## RBM39 RNA binding motif protein 39, Sus scrofa

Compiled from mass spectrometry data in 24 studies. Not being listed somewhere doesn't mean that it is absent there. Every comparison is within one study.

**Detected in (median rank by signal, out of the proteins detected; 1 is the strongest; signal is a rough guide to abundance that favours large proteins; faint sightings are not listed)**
- peripheral blood mononuclear cells  #370 of 2800 (1 study)
- pancreatic ductal organoids  #720 of 8300 (1 study)
- granulosa cells  #510 of 3700 (2 studies, 440 to 580)
- proximal colon  #600 of 3500 (1 study)
- IPEC-J2 cells (Sus scrofa with Salmonella enterica)  #470 of 2100 (1 study)
- cecum  #660 of 3500 (1 study)
- pancreas  #920 of 6500 (2 studies, 890 to 950)
- duodenum  #740 of 3500 (1 study)
- liver  #960 of 5600 (1 study)
- IPEC-J2 cells  #600 of 2000 (1 study)
- airway leukocytes  #670 of 2400 (1 study)
- ileum  #810 of 3300 (1 study)
- small intestine submucosa  #540 of 1300 (1 study)
- lung  #1000 of 4600 (1 study)
- jejunum  #940 of 3500 (1 study)
- distal colon  #940 of 3200 (1 study)
- lung  #1100 of 4200 (2 studies, 840 to 1400)
- lung lower lobe  #990 of 3200 (1 study)
- lung upper lobe  #1000 of 2900 (1 study)
- endometrium  #1300 of 5100 (1 study)
- anterior pituitary cells  #1600 of 6400 (1 study)
- vocal fold  #840 of 1600 (1 study)
- left ventricle  #1600 of 5000 (1 study)
- left atrium  #1700 of 5200 (1 study)
- right atrium  #1700 of 5200 (1 study)
- right ventricle  #1700 of 5000 (1 study)
- jejunum (Sus scrofa domesticus with Porcine epidemic diarrhea virus)  #860 of 1300 (1 study)
- stomach fundus  #1200 of 2400 (1 study)
- breast  #1200 of 2200 (1 study)
- longissimus dorsi muscle  #1900 of 5100 (1 study)
- stomach pylorus  #1600 of 3000 (1 study)
- pituitary gland  #2400 of 6400 (1 study)
- skeletal muscle  #1700 of 3000 (1 study)
- artery  #1400 of 2100 (1 study)
- kidney  #1800 of 3300 (1 study)
- caudate nucleus  #2800 of 5100 (1 study)
- cerebral cortex  #3100 of 4600 (1 study)

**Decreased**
- 6 months vs 0 months old, large-body Lijiang pigs — longissimus dorsi muscle of large-body Lijiang pigs — 1.7x (n=3)